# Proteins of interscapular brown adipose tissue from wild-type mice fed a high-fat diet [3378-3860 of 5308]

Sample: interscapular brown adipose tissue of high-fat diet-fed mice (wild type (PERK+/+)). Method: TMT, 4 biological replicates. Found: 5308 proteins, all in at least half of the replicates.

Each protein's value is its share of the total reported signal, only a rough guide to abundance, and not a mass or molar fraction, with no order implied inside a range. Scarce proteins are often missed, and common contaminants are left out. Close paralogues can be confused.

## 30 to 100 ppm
  Aarsd1 – Alanyl-tRNA editing protein Aarsd1
  Abcc10 – ATP-binding cassette sub-family C member 10
  Abi2 – Abl interactor 2
  Ablim2 – Actin-binding LIM protein 2
  Actl6a – Actin-like protein 6A
  Actn2 – Alpha-actinin-2
  Actr1b – Beta-centractin
  Adck5 – Uncharacterized aarF domain-containing protein kinase 5
  Adrm1 – Proteasomal ubiquitin receptor ADRM1
  Aebp1 – Adipocyte enhancer-binding protein 1
  Agpat4 – 1-acyl-sn-glycerol-3-phosphate acyltransferase delta
  Agtpbp1 – Cytosolic carboxypeptidase 1
  Ahsa2 – Activator of 90 kDa heat shock protein ATPase homolog 2
  Akap10 – A-kinase anchor protein 10, mitochondrial
  Aldh3b1 – Aldehyde dehydrogenase family 3 member B1
  Ap3s1 – AP-3 complex subunit sigma-1
  Apbb1ip – Amyloid beta A4 precursor protein-binding family B member 1-interacting protein
  Apoc1 – Apolipoprotein C-I
  Arap1 – Arf-GAP with Rho-GAP domain, ANK repeat and PH domain-containing protein 1
  Arap3 – Arf-GAP with Rho-GAP domain, ANK repeat and PH domain-containing protein 3
  Arhgap25 – Rho GTPase-activating protein 25
  Arhgap29 – Rho GTPase-activating protein 29
  Arl15 – ADP-ribosylation factor-like protein 15
  Atg2b – Autophagy-related protein 2 homolog B
  Atp2a1 – Sarcoplasmic/endoplasmic reticulum calcium ATPase 1
  Atrx – Transcriptional regulator ATRX
  Bccip – BRCA2 and CDKN1A-interacting protein
  Bltp3b – Bridge-like lipid transfer protein family member 3B
  Bpnt2 – Golgi-resident adenosine 3',5'-bisphosphate 3'-phosphatase
  Brd2 – Bromodomain-containing protein 2
  Bst2 – Bone marrow stromal antigen 2
  Bub3 – Mitotic checkpoint protein BUB3
  C1qb – Complement C1q subcomponent subunit B
  C2cd2l – Phospholipid transfer protein C2CD2L
  C8a – Complement component C8 alpha chain
  Ca12 – Carbonic anhydrase 12
  Cacybp – Calcyclin-binding protein
  Ccdc43 – Coiled-coil domain-containing protein 43
  Ccz1 – Vacuolar fusion protein CCZ1 homolog
  Cd38 – ADP-ribosyl cyclase/cyclic ADP-ribose hydrolase 1
  Cd44 – CD44 antigen
  Cdc123 – Translation initiation factor eIF2 assembly protein
  Cdc40 – Pre-mRNA-processing factor 17
  Cdc42ep4 – Cdc42 effector protein 4
  Cdc73 – Parafibromin
  Cdk16 – Cyclin-dependent kinase 16
  Cdk6 – Cyclin-dependent kinase 6
  Cdkn1b – Cyclin-dependent kinase inhibitor 1B
  Cdkn2c – Cyclin-dependent kinase 4 inhibitor C
  Cdnf – Cerebral dopamine neurotrophic factor
  Cemip2 – Cell surface hyaluronidase
  Cfhr2 – Q4LDF6_MOUSE Protein Cfhr2 (Precursor)
  Chchd1 – Small ribosomal subunit protein mS37
  Cherp – Calcium homeostasis endoplasmic reticulum protein
  Chmp2b – Charged multivesicular body protein 2b
  Ckmt2 – Creatine kinase S-type, mitochondrial
  Clcc1 – Chloride channel CLIC-like protein 1
  Clec10a – C-type lectin domain family 10 member A
  Clec16a – Protein CLEC16A
  Cln5 – Bis(monoacylglycero)phosphate synthase CLN5
  Clstn3 – Calsyntenin-3
  Cmas – N-acylneuraminate cytidylyltransferase
  Cnbp – CCHC-type zinc finger nucleic acid binding protein
  Cnn3 – Calponin-3
  Cog3 – Conserved oligomeric Golgi complex subunit 3
  Cog5 – Conserved oligomeric Golgi complex subunit 5
  Col5a3 – Q9JLI2_MOUSE Collagen type V alpha 3 chain
  Colgalt1 – Procollagen galactosyltransferase 1
  Cox17 – Cytochrome c oxidase copper chaperone
  Cox4i2 – Cytochrome c oxidase subunit 4 isoform 2, mitochondrial
  Cpox – Oxygen-dependent coproporphyrinogen-III oxidase, mitochondrial
  Cpq – Carboxypeptidase Q
  Cpsf2 – Cleavage and polyadenylation specificity factor subunit 2
  Cpsf6 – Cleavage and polyadenylation specificity factor subunit 6
  Cpsf7 – Cleavage and polyadenylation specificity factor subunit 7
  Csrp1 – Cysteine and glycine-rich protein 1
  Cst3 – Cystatin-C
  Ctdp1 – RNA polymerase II subunit A C-terminal domain phosphatase
  Ctnnbl1 – Beta-catenin-like protein 1
  Ctps1 – CTP synthase 1
  Ctsc – Dipeptidyl peptidase 1
  Cul4a – Cullin-4A
  Cutc – Copper homeostasis protein cutC homolog
  Cybc1 – Cytochrome b-245 chaperone 1
  Cyrib – CYFIP-related Rac1 interactor B
  Dad1 – Dolichyl-diphosphooligosaccharide--protein glycosyltransferase subunit DAD1
  Dbr1 – Lariat debranching enzyme
  Dcaf11 – DDB1- and CUL4-associated factor 11
  Dcakd – Dephospho-CoA kinase domain-containing protein
  Dctn6 – Dynactin subunit 6
  Ddx18 – ATP-dependent RNA helicase DDX18
  Ddx50 – ATP-dependent RNA helicase DDX50
  Dek – Protein DEK
  Dhx8 – ATP-dependent RNA helicase DHX8
  Dido1 – Death-inducer obliterator 1
  Dis3l2 – DIS3-like exonuclease 2
  Dlc1 – E9PXD2_MOUSE Rho GTPase-activating protein 7
  Dmac2 – Distal membrane-arm assembly complex protein 2
  Dmap1 – DNA methyltransferase 1-associated protein 1
  Dnaaf10 – Dynein axonemal assembly factor 10
  Dnaaf5 – Dynein axonemal assembly factor 5
  Dnajc2 – DnaJ homolog subfamily C member 2
  Dnajc30 – DnaJ homolog subfamily C member 30, mitochondrial
  Dnmt1 – DNA (cytosine-5)-methyltransferase 1
  Dock6 – Dedicator of cytokinesis protein 6
  Dolk – Dolichol kinase
  Dtd1 – D-aminoacyl-tRNA deacylase 1
  Dusp22 – Dual specificity protein phosphatase 22
  Dym – Dymeclin
  Dynlrb1 – Dynein light chain roadblock-type 1
  Ecm1 – Extracellular matrix protein 1
  Edf1 – Endothelial differentiation-related factor 1
  Egln1 – Egl nine homolog 1
  Eif1 – Eukaryotic translation initiation factor 1
  Eif2b4 – Translation initiation factor eIF2B subunit delta
  Eif6 – Eukaryotic translation initiation factor 6
  Emc8 – ER membrane protein complex subunit 8
  Engase – Cytosolic endo-beta-N-acetylglucosaminidase
  Eny2 – Transcription and mRNA export factor ENY2
  Epdr1 – Mammalian ependymin-related protein 1
  Epn1 – Epsin-1
  Erh – Enhancer of rudimentary homolog
  Erp29 – Endoplasmic reticulum resident protein 29
  Erp44 – Endoplasmic reticulum resident protein 44
  Etfrf1 – Electron transfer flavoprotein regulatory factor 1
  F3 – Tissue factor
  Fads3 – Fatty acid desaturase 3
  Fam210a – Protein FAM210A
  Fam234a – Protein FAM234A
  Fam91a1 – Protein FAM91A1
  Fbln2 – Fibulin-2
  Fcn1 – Ficolin-1
  Fdx1 – Adrenodoxin, mitochondrial
  Fdx2 – Ferredoxin-2, mitochondrial
  Fgf1 – Fibroblast growth factor 1
  Fip1l1 – Pre-mRNA 3'-end-processing factor FIP1
  Fkbp1a – Peptidyl-prolyl cis-trans isomerase FKBP1A
  Fmr1 – Fragile X messenger ribonucleoprotein 1
  Fyb1 – FYN-binding protein 1
  Gaa – Lysosomal alpha-glucosidase
  Gabpa – GA-binding protein alpha chain
  Galk1 – Galactokinase
  Gap43 – Neuromodulin
  Gas7 – Growth arrest-specific protein 7
  Gatad2a – Transcriptional repressor p66 alpha
  Gatm – Glycine amidinotransferase, mitochondrial
  Gba2 – Non-lysosomal glucosylceramidase
  Gipc1 – PDZ domain-containing protein GIPC1
  Gm4788 – E9Q8B5_MOUSE Protein Gm4788
  Gm853 – Q3UNZ2_MOUSE Gene model 853, (NCBI)
  Gmfb – Glia maturation factor beta
  Gopc – Golgi-associated PDZ and coiled-coil motif-containing protein
  Gpr61 – G-protein coupled receptor 61
  Grk6 – G protein-coupled receptor kinase 6
  Gsk3b – Glycogen synthase kinase-3 beta
  Gsta3 – Glutathione S-transferase A3
  Gsta4 – Glutathione S-transferase A4
  Gtf3c1 – General transcription factor 3C polypeptide 1
  Gtf3c4 – General transcription factor 3C polypeptide 4
  Gtpbp10 – GTP-binding protein 10
  Gucy1a2 – F8VQK3_MOUSE Protein Gucy1a2
  Guk1 – Guanylate kinase
  H2az1 – Histone H2A.Z
  Hdhd3 – Haloacid dehalogenase-like hydrolase domain-containing protein 3
  Herc1 – E9PZP8_MOUSE Protein Herc1
  Hmgb2 – High mobility group protein B2
  Hmox1 – Heme oxygenase 1
  Hnmt – Histamine N-methyltransferase
  Hnrnpf – Heterogeneous nuclear ribonucleoprotein F
  Hpcal1 – Hippocalcin-like protein 1
  Hsd17b7 – 3-keto-steroid reductase/17-beta-hydroxysteroid dehydrogenase 7
  Hspa13 – Heat shock 70 kDa protein 13
  Hspb8 – Heat shock protein beta-8
  Icam2 – Intercellular adhesion molecule 2
  Idnk – Probable gluconokinase
  Ifih1 – Interferon-induced helicase C domain-containing protein 1
  Ift25 – Intraflagellar transport protein 25 homolog
  Ikbkg – NF-kappa-B essential modulator
  Il1rap – Interleukin-1 receptor accessory protein
  Inf2 – Inverted formin-2
  Insr – Insulin receptor
  Ipo4 – Importin-4
  Irf2bpl – Probable E3 ubiquitin-protein ligase IRF2BPL
  Irf3 – Interferon regulatory factor 3
  Irgm1 – Immunity-related GTPase family M protein 1
  Itm2b – Integral membrane protein 2B
  Jph2 – Junctophilin-2
  Kank1 – KN motif and ankyrin repeat domains 1
  Klhl22 – Kelch-like protein 22
  Kti12 – Protein KTI12 homolog
  Larp4 – La-related protein 4
  Ldah – Lipid droplet-associated hydrolase
  Ldb3 – LIM domain-binding protein 3
  Lig3 – DNA ligase 3
  Lnpk – Endoplasmic reticulum junction formation protein lunapark
  Lrch3 – DISP complex protein LRCH3
  Lrrc8c – Volume-regulated anion channel subunit LRRC8C
  Lrrc8d – Volume-regulated anion channel subunit LRRC8D
  Lrrfip2 – E9QN52_MOUSE Leucine-rich repeat flightless-interacting protein 2
  Lsm14a – Protein LSM14 homolog A
  Ltbp4 – Latent-transforming growth factor beta-binding protein 4
  Luzp1 – Leucine zipper protein 1
  Ly6c1 – Lymphocyte antigen 6C1
  Lyar – Cell growth-regulating nucleolar protein
  Lyz2 – Lysozyme C-2
  Macf1 – B1ARU4_MOUSE Microtubule-actin cross-linking factor 1
  Manba – Beta-mannosidase
  Map2k3 – Dual specificity mitogen-activated protein kinase kinase 3
  Map6 – Microtubule-associated protein 6
  Mars2 – Methionine--tRNA ligase, mitochondrial
  Mblac2 – Acyl-coenzyme A thioesterase MBLAC2
  Mbp – Myelin basic protein
  Mcm4 – DNA replication licensing factor MCM4
  Med24 – Mediator of RNA polymerase II transcription subunit 24
  Mertk – Tyrosine-protein kinase Mer
  Mettl26 – Methyltransferase-like 26
  Mff – Mitochondrial fission factor
  Mgst3 – Glutathione S-transferase 3, mitochondrial
  Mms19 – MMS19 nucleotide excision repair protein homolog
  Mob2 – MOB kinase activator 2
  Mocs3 – Adenylyltransferase and sulfurtransferase MOCS3
  Mpz – Myelin protein P0
  Mrpl14 – Large ribosomal subunit protein uL14m
  Mrpl21 – Large ribosomal subunit protein bL21m
  Mrpl4 – Large ribosomal subunit protein uL4m
  Mrpl51 – Large ribosomal subunit protein mL51
  Mrps21 – Small ribosomal subunit protein bS21m
  Mrps34 – Small ribosomal subunit protein mS34
  Mtfp1 – Mitochondrial fission process protein 1
  Mthfs – 5-formyltetrahydrofolate cyclo-ligase
  Mto1 – 5-taurinomethyluridine-[tRNA] synthase subunit MTO1, mitochondrial
  Mtres1 – Mitochondrial transcription rescue factor 1
  Mtx1 – Metaxin-1
  Mvk – Mevalonate kinase
  Mycbp – c-Myc-binding protein
  Myo1g – Unconventional myosin-Ig
  Myo9b – Unconventional myosin-IXb
  Myorg – Myogenesis-regulating glycosidase
  Myzap – Myocardial zonula adherens protein
  Naa50 – N-alpha-acetyltransferase 50
  Naglu – O88325_MOUSE Alpha-N-acetylglucosaminidase
  Ncam1 – Neural cell adhesion molecule 1
  Ncoa5 – Nuclear receptor coactivator 5
  Ndufaf3 – NADH dehydrogenase [ubiquinone] 1 alpha subcomplex assembly factor 3
  Ndufaf6 – NADH dehydrogenase (ubiquinone) complex I, assembly factor 6
  Nek9 – Serine/threonine-protein kinase Nek9
  Nexn – Nexilin
  Nf1 – Neurofibromin
  Nf2 – Merlin
  Nfic – Nuclear factor 1 C-type
  Nfix – Nuclear factor 1 X-type
  Nhsl2 – NHS-like protein 2
  Nipsnap3b – Protein NipSnap homolog 3B
  Npr1 – Atrial natriuretic peptide receptor 1
  Nptn – Neuroplastin
  Nqo1 – NAD(P)H dehydrogenase [quinone] 1
  Nrbp1 – Nuclear receptor-binding protein
  Nrip2 – Nuclear receptor-interacting protein 2
  Nrp2 – Neuropilin-2
  Nsrp1 – Nuclear speckle splicing regulatory protein 1
  Nt5dc1 – 5'-nucleotidase domain-containing protein 1
  Nudt16 – U8 snoRNA-decapping enzyme
  Nudt19 – Acyl-coenzyme A diphosphatase NUDT19
  Nudt5 – ADP-sugar pyrophosphatase
  Nup188 – Nucleoporin NUP188
  Nup210 – Nuclear pore membrane glycoprotein 210
  Nup58 – Nucleoporin p58/p45
  Odr4 – Protein odr-4 homolog
  Ogdhl – E9Q7L0_MOUSE Protein Ogdhl
  Oxr1 – Oxidation resistance protein 1
  P01864 – Ig gamma-2A chain C region secreted form
  Pam16 – Mitochondrial import inner membrane translocase subunit TIM16
  Parp10 – Protein mono-ADP-ribosyltransferase PARP10
  Pcolce – Procollagen C-endopeptidase enhancer 1
  Pdgfrb – Platelet-derived growth factor receptor beta
  Pex6 – Peroxisomal ATPase PEX6
  Phka1 – Phosphorylase b kinase regulatory subunit alpha, skeletal muscle isoform
  Phka2 – Phosphorylase b kinase regulatory subunit alpha, liver isoform
  Phldb1 – Pleckstrin homology-like domain family B member 1
  Pik3ca – Phosphatidylinositol 4,5-bisphosphate 3-kinase catalytic subunit alpha isoform
  Pin4 – Peptidyl-prolyl cis-trans isomerase NIMA-interacting 4
  Pip4k2c – Phosphatidylinositol 5-phosphate 4-kinase type-2 gamma
  Pkp4 – Plakophilin-4
  Pla2g7 – Platelet-activating factor acetylhydrolase
  Plbd2 – Putative phospholipase B-like 2
  Plod3 – Multifunctional procollagen lysine hydroxylase and glycosyltransferase LH3
  Plxnb2 – Plexin-B2
  Pm20d2 – Xaa-Arg dipeptidase
  Pnpo – Pyridoxine-5'-phosphate oxidase
  Polb – DNA polymerase beta
  Pold1 – DNA polymerase delta catalytic subunit
  Poldip3 – Polymerase delta-interacting protein 3
  Ppcdc – Phosphopantothenoylcysteine decarboxylase
  Ppp4r3a – Serine/threonine-protein phosphatase 4 regulatory subunit 3A
  Prkag1 – 5'-AMP-activated protein kinase subunit gamma-1
  Prkd2 – Serine/threonine-protein kinase D2
  Prmt9 – Protein arginine N-methyltransferase 9
  Prorp – Mitochondrial ribonuclease P catalytic subunit
  Prorsd1 – Prolyl-tRNA synthetase associated domain-containing protein 1
  Prpsap1 – Phosphoribosyl pyrophosphate synthase-associated protein 1
  Psmd10 – 26S proteasome non-ATPase regulatory subunit 10
  Psme3ip1 – PSME3-interacting protein
  Psmf1 – Proteasome inhibitor PI31 subunit
  Ptar1 – E9QAB6_MOUSE Protein Ptar1
  Ptges3 – Prostaglandin E synthase 3
  Ptgfrn – Prostaglandin F2 receptor negative regulator
  Ptrhd1 – Putative peptidyl-tRNA hydrolase PTRHD1
  Pum1 – Pumilio homolog 1
  Pum3 – Pumilio homolog 3
  Pus10 – tRNA pseudouridine synthase Pus10
  Pygm – Glycogen phosphorylase, muscle form
  Q6PIU9 – Uncharacterized protein FLJ45252 homolog
  Q80X32 – UPF0461 protein C5orf24 homolog
  Q9CWB7 – Glutaredoxin-like protein C5orf63 homolog
  Rab13 – Ras-related protein Rab-13
  Rab2b – Ras-related protein Rab-2B
  Rab32 – Ras-related protein Rab-32
  Rab4b – Ras-related protein Rab-4B
  Rab8b – Ras-related protein Rab-8B
  Rabl6 – Rab-like protein 6
  Rac1 – Ras-related C3 botulinum toxin substrate 1
  Raf1 – RAF proto-oncogene serine/threonine-protein kinase
  Rap2a – Ras-related protein Rap-2a
  Rbm27 – RNA-binding protein 27
  Rbm47 – RNA-binding protein 47
  Rcn2 – Reticulocalbin-2
  Rdh11 – Retinol dehydrogenase 11
  Reep3 – Receptor expression-enhancing protein 3
  Reps1 – RalBP1-associated Eps domain-containing protein 1
  Rer1 – Protein RER1
  Retreg2 – Reticulophagy regulator 2
  Rgcc – Regulator of cell cycle RGCC
  Rgl2 – Ral guanine nucleotide dissociation stimulator-like 2
  Rin3 – Ras and Rab interactor 3
  Riox2 – Ribosomal oxygenase 2
  Rnf14 – E3 ubiquitin-protein ligase RNF14
  Rnf40 – E3 ubiquitin-protein ligase BRE1B
  RO60 – RNA-binding protein Ro60
  Rpe – Ribulose-phosphate 3-epimerase
  Rpia – Ribose-5-phosphate isomerase
  Rpl22l1 – Ribosomal protein eL22-like 1
  Rpl30 – Large ribosomal subunit protein eL30
  Rpl37 – Large ribosomal subunit protein eL37
  Rras2 – Ras-related protein R-Ras2
  Rsf1 – E9PWW9_MOUSE Protein Rsf1
  Ryr1 – Ryanodine receptor 1
  S100a1 – Protein S100-A1
  S100a16 – Protein S100-A16
  S100a8 – Protein S100-A8
  S100a9 – Protein S100-A9
  S100b – Protein S100-B
  Saraf – Store-operated calcium entry-associated regulatory factor
  Sarnp – SAP domain-containing ribonucleoprotein
  Scamp2 – Secretory carrier-associated membrane protein 2
  Scfd2 – Sec1 family domain-containing protein 2
  Scrn2 – Secernin-2
  Sdcbp – Syntenin-1
  Sdsl – Serine dehydratase-like
  Sec24d – Q6NXL1_MOUSE Protein Sec24d
  Sema7a – Semaphorin-7A
  Serpinb8 – Serpin B8
  Sf3b4 – Splicing factor 3B subunit 4
  Sfxn3 – Sideroflexin-3
  Sh2b2 – SH2B adapter protein 2
  Shc1 – SHC-transforming protein 1
  Sil1 – Nucleotide exchange factor SIL1
  Sirt4 – NAD-dependent protein lipoamidase sirtuin-4, mitochondrial
  Slc12a4 – Solute carrier family 12 member 4
  Slc12a9 – Solute carrier family 12 member 9
  Slc25a25 – Mitochondrial adenyl nucleotide antiporter SLC25A25
  Slc29a1 – Equilibrative nucleoside transporter 1
  Slc39a7 – Zinc transporter SLC39A7
  Slirp – SRA stem-loop-interacting RNA-binding protein, mitochondrial
  Slpi – Antileukoproteinase
  Sltm – SAFB-like transcription modulator
  Smarcc1 – SWI/SNF complex subunit SMARCC1
  Smarcd2 – SWI/SNF-related matrix-associated actin-dependent regulator of chromatin subfamily D member 2
  Smoc1 – D3Z3A3_MOUSE SPARC-related modular calcium-binding protein 1
  Smpdl3a – Cyclic GMP-AMP phosphodiesterase SMPDL3A
  Smyd2 – N-lysine methyltransferase SMYD2
  Snap91 – Clathrin coat assembly protein AP180
  Snrnp40 – U5 small nuclear ribonucleoprotein 40 kDa protein
  Snrpe – Small nuclear ribonucleoprotein E
  Snx12 – Q3TGS7_MOUSE Sorting nexin 12, isoform CRA_b
  Sos1 – Son of sevenless homolog 1
  Spcs1 – Signal peptidase complex subunit 1
  Sqstm1 – Sequestosome-1
  Srrm1 – Serine/arginine repetitive matrix protein 1
  Srsf2 – Serine/arginine-rich splicing factor 2
  Ssr1 – Translocon-associated protein subunit alpha
  Stard13 – StAR-related lipid transfer protein 13
  Stat5b – Signal transducer and activator of transcription 5B
  Stk38l – Serine/threonine-protein kinase 38-like
  Stmn1 – Stathmin
  Stradb – STE20-related kinase adapter protein beta
  Stxbp2 – Syntaxin-binding protein 2
  Sumo2 – Small ubiquitin-related modifier 2
  Susd2 – Sushi domain-containing protein 2
  Syk – Tyrosine-protein kinase SYK
  Syn2 – Synapsin-2
  Synj2bp – Synaptojanin-2-binding protein
  Synrg – Synergin gamma
  Syt1 – Synaptotagmin-1
  Syvn1 – E3 ubiquitin-protein ligase synoviolin
  Tapt1 – Transmembrane anterior posterior transformation protein 1
  Taz – I7HJS2_MOUSE Tafazzin
  Tbc1d10b – TBC1 domain family member 10B
  Tbc1d17 – TBC1 domain family member 17
  Tbc1d2 – TBC1 domain family member 2A
  Tbc1d23 – TBC1 domain family member 23
  TCAIM – T-cell activation inhibitor, mitochondrial
  Tcf25 – Ribosome quality control complex subunit TCF25
  Tdrkh – Tudor and KH domain-containing protein
  Tfb2m – Dimethyladenosine transferase 2, mitochondrial
  Tfe3 – Transcription factor E3
  Tgfb1i1 – Transforming growth factor beta-1-induced transcript 1 protein
  Thoc2 – THO complex subunit 2
  Thrsp – Thyroid hormone-inducible hepatic protein
  Timm23 – Mitochondrial import inner membrane translocase subunit Tim23
  Tmed1 – Transmembrane emp24 domain-containing protein 1
  Tmem126a – Transmembrane protein 126A
  Tmem135 – Transmembrane protein 135
  Tmem182 – Transmembrane protein 182
  Tmem230 – Transmembrane protein 230
  Tnnc2 – Troponin C, skeletal muscle
  Tnrc6b – Trinucleotide repeat-containing gene 6B protein
  Tom1l1 – TOM1-like protein 1
  Tomm6 – Mitochondrial import receptor subunit TOM6 homolog
  Top1mt – DNA topoisomerase I, mitochondrial
  Tpm2 – Tropomyosin beta chain
  Tpst1 – Protein-tyrosine sulfotransferase 1
  Trabd – TraB domain-containing protein
  Trappc10 – Trafficking protein particle complex subunit 10
  Trim47 – E3 ubiquitin-protein ligase TRIM47
  Trmu – Mitochondrial tRNA-specific 2-thiouridylase 1
  Trp53i11 – Tumor protein p53-inducible protein 11
  Tsen34 – tRNA-splicing endonuclease subunit Sen34
  Ttc7b – Tetratricopeptide repeat protein 7B
  Ttl – Tubulin--tyrosine ligase
  Ttn – Titin
  Txlna – Alpha-taxilin
  Txndc12 – Thioredoxin domain-containing protein 12
  Txndc17 – Thioredoxin domain-containing protein 17
  Txndc9 – Thioredoxin domain-containing protein 9
  U2af1 – Splicing factor U2AF 35 kDa subunit
  Ubap2 – Ubiquitin-associated protein 2
  Ube2d3 – Ubiquitin-conjugating enzyme E2 D3
  Ube2e1 – Ubiquitin-conjugating enzyme E2 E1
  Ube2g2 – Ubiquitin-conjugating enzyme E2 G2
  Ube2z – Ubiquitin-conjugating enzyme E2 Z
  Ube4a – G3X9Y5_MOUSE Protein Ube4a
  Ubl3 – Ubiquitin-like protein 3
  Ubp1 – Upstream-binding protein 1
  Ubr3 – E3 ubiquitin-protein ligase UBR3
  Ubtd1 – Ubiquitin domain-containing protein 1
  Uchl1 – Ubiquitin carboxyl-terminal hydrolase isozyme L1
  Unc93b1 – Protein unc-93 homolog B1
  Upf2 – Regulator of nonsense transcripts 2
  Uprt – Uracil phosphoribosyltransferase homolog
  Uqcc5 – Ubiquinol-cytochrome c reductase complex assembly factor 5
  Uros – Uroporphyrinogen-III synthase
  Use1 – Vesicle transport protein USE1
  Usp40 – Ubiquitin carboxyl-terminal hydrolase 40
  Vamp8 – Vesicle-associated membrane protein 8
  Vcam1 – Vascular cell adhesion protein 1
  Vps26b – Vacuolar protein sorting-associated protein 26B
  Vps33b – Vacuolar protein sorting-associated protein 33B
  Vps41 – Vacuolar protein sorting-associated protein 41 homolog
  Vrk1 – Serine/threonine-protein kinase VRK1
  Wasl – Actin nucleation-promoting factor WASL
  Wbp11 – WW domain-binding protein 11
  Wdr45b – WD repeat domain phosphoinositide-interacting protein 3
  Wdr48 – WD repeat-containing protein 48
  Wdr7 – WD repeat-containing protein 7
  Wwox – WW domain-containing oxidoreductase
  Xpo5 – Exportin-5
  Yars2 – Tyrosine--tRNA ligase, mitochondrial
  Zc3h15 – Zinc finger CCCH domain-containing protein 15
  Zc3h18 – Zinc finger CCCH domain-containing protein 18
  Zfyve21 – Zinc finger FYVE domain-containing protein 21
  Zhx1 – Zinc fingers and homeoboxes protein 1
  Zmiz1 – Zinc finger MIZ domain-containing protein 1
  Znrf2 – E3 ubiquitin-protein ligase ZNRF2